Title: Val-Tyr

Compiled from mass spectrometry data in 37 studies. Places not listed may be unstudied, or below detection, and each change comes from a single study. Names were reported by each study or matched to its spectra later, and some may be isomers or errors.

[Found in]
feces (Mus musculus)	8 studies
stool (Homo sapiens)	3 studies
small intestine contents (Mus musculus)	2 studies
feces (Rattus norvegicus)	2 studies
beef (Bos taurus)	1 study
mixed tissues (Carica papaya)	1 study
cultured cells (Cladosporium herbarum)	1 study
pickles (Cucumis sativus)	1 study
cultured cells (Eggerthella lenta)	1 study
cultured cells (Fusobacterium nucleatum)	1 study
MDA-MB-231 cells (Homo sapiens)	1 study
feces (Homo sapiens)	1 study
intestinal lumen (Homo sapiens)	1 study
cultured cells (Lacticaseibacillus casei)	1 study
silage (Medicago sativa)	1 study
duodenum (Mus musculus)	1 study
small intestinal content (Mus musculus)	1 study
stomach (Mus musculus)	1 study
cecal contents (Mus musculus)	1 study
cecal contents (Mus musculus with Eggerthella lenta)	1 study
large intestine contents (Mus musculus)	1 study
large intestine contents (Mus musculus with Eggerthella lenta)	1 study
small intestine contents (Mus musculus with Eggerthella lenta)	1 study
gill (Palaemon serratus)	1 study
gonad (Palaemon serratus)	1 study
hepatopancreas (Palaemon serratus)	1 study
cultured cells (Penicillium glabrum)	1 study
cultured cells (Pseudomonas aeruginosa)	1 study
fruit core (Solanum lycopersicum)	1 study
fruit endocarp (Solanum lycopersicum)	1 study
fruit locular tissue (Solanum lycopersicum)	1 study
fruit mesocarp (Solanum lycopersicum)	1 study
fruit placenta (Solanum lycopersicum)	1 study
seed (Solanum lycopersicum)	1 study
fruit skin (Solanum lycopersicum)	1 study
tomato (Solanum lycopersicum)	1 study
cultured cells (Streptomyces cattleya)	1 study
cultured cells (Streptomyces clavuligerus)	1 study
sewage sludge (microbial community)	1 study
vinegar (microbial community)	1 study
feces (microbial community with Felis chaus)	1 study
feces (microbial community with Nasua nasua)	1 study
feces (microbial community with Ovis aries)	1 study
feces (microbial community with Panthera tigris)	1 study
feces (microbial community with Homo sapiens)	1 study

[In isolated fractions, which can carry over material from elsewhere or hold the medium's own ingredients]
cultured cells, culture medium (Staphylococcus aureus)	2 studies
cultured cells, culture medium (Leptolyngbya boryana)	1 study

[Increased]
feces of female C57BL/6J mice bearing subcutaneous tumors | grain-based chow vs low-fiber purified diet, both with anti-PD-1 | 9.4x (n=6)

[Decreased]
feces of female C57BL/6J mice bearing subcutaneous tumors | high-cellulose purified diet with 1.9% inulin vs low-fiber purified diet, both with anti-PD-1 | 2.2x (n=6)
gonads of adult male Palaemon serratus prawns vs gonads of adult female Palaemon serratus prawns | male vs female gonads | 9.8x (n=10)